Title: Rhodotorula toruloides RHTO_07686 (Fatty acid oxygenase PpoA)

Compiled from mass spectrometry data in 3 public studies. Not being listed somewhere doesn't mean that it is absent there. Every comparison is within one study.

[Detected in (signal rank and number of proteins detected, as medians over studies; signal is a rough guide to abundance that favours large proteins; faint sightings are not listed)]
cultured cells — rank 890 of 2800 (3 studies, 270 to 1200)

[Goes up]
xylose vs glucose as sole carbon source, in Rhodotorula toruloides CBS 14 cells grown in batch bioreactor cultures under nitrogen limitation: 2x (n=3)
120 h stationary phase vs 48 h exponential phase, in Rhodotorula toruloides cells grown on xylose in batch bioreactors: 1.7x (n=3)
168 h late stationary phase vs 48 h exponential phase, in Rhodotorula toruloides cells grown on xylose in batch bioreactors: 2.2x (n=3)